# Polar metabolites in pooled human urine by HILIC LC-MS, positive ion mode

A pooled human urine reference material was mixed with acetonitrile to precipitate protein. It was then analysed by hydrophilic interaction liquid chromatography with positive electrospray ionisation. Urine carries water-soluble waste products, dietary compounds and drug metabolites cleared by the kidney.

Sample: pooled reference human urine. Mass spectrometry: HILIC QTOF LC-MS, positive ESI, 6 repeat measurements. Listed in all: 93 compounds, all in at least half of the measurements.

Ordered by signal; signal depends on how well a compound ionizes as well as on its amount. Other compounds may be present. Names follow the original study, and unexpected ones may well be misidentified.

Molecule	Found in
3-Methylhistidine	6/6
Creatine	6/6
Betaine	6/6
Histidine	6/6
Phenylacetylglutamine	6/6
3-Methylxanthine	6/6
Uric acid	6/6
Deoxyinosine or Hypoxanthine	6/6
Kynurenic acid	6/6
Theobromine or Theophylline or Paraxanthine	6/6
7-Methylguanine	6/6
Carnitine	6/6
Taurine	6/6
Prolylhydroxyproline	6/6
Pyroglutamic acid	6/6
ADMA	6/6
Threonine or Homoserine	6/6
Cotinine	6/6
N-Acetylputrescine	6/6
Nicotine	6/6
Glutamic acid	6/6
N-Methyl-D-aspartic acid	6/6
Caffeine	6/6
Aminocaproic acid	6/6
N-Acetylcarnosine	6/6
Phenylalanine	6/6
1-Methyluric acid	6/6
Alloxanthine	6/6
Xanthine	6/6
Acetaminophen	6/6
3-Hydroxyproline	6/6
4-Hydroxyproline	6/6
1,7-Dimethyluric acid	6/6
Creatinine	6/6
Alanylleucine	6/6
Valine	6/6
Sarcosine	6/6
Proline	6/6
Methylthioadenosine	6/6
5-Aminolevulinic acid	6/6
2-Furoylglycine	6/6
Serine	6/6
Tryptophan	6/6
Tyrosine	6/6
4-Pyridoxic acid	6/6
GABA or Dimethylglycine	6/6
beta-Alanine methyl ester	6/6
Glucosamine	6/6
Phosphoethanolamine	6/6
Asparagine	6/6
Lysine	6/6
Methylhippuric acid	6/6
Tryptamine	6/6
Glutamine	6/6
Pipecolic acid	6/6
Allantoin	6/6
Xanthosine	6/6
Nicotinamide	6/6
Nicotinic acid	6/6
Biopterin	6/6
N-Methylhistamine	6/6
3-Hydroxyanthranilic acid	6/6
Pyridoxal	6/6
Serotonin	6/6
Leucine	6/6
Kynurenine	6/6
N-Acetylglutamic acid	6/6
Sepiapterin	6/6
5-Hydroxyindoleacetic acid	6/6
Aspartic acid	6/6
Ornithine	6/6
Nitrotyrosine	6/6
Prolylglycine	6/6
Pyroglutamylglycine	6/6
1,3,7-Trimethyluric acid	6/6
Norepinephrine	6/6
Uracil	6/6
Methyl picolinate	6/6
Carnosine	6/6
Octopamine	6/6
Adenine	6/6
Citrulline	6/6
Thymine	6/6
Alanine	6/6
Cytosine	6/6
Adenosine	6/6
Hypotaurine	6/6
Cystathionine	6/6
3-Hydroxykynurenine	6/6
Cortisone	6/6
5-Hydroxytryptophan	6/6
Inosine	6/6
Glucose	3/6

3-Methylhistidine, a marker of muscle protein breakdown and meat intake, ranks first alongside creatine, betaine and phenylacetylglutamine, a product of gut bacterial phenylalanine metabolism. Many caffeine metabolites (methylxanthines and methyluric acids), cotinine and nicotine reflect coffee drinking and tobacco exposure among the donors. Creatinine, normally one of the most abundant urinary solutes, ranks low, so intensities should not be read as concentrations.